# Os06g0549900 (Os06g0549900 protein) in Oryza sativa

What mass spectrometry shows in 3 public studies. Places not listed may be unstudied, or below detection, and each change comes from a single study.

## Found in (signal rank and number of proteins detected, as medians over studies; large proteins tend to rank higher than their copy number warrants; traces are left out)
  leaf — no. 2100 of 7700 (2 studies, 1800 to 2500)
  seedling — no. 2000 of 4200 (1 study)

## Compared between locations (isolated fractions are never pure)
  Oryza sativa; seed vs leaf: 12x lower (n=3)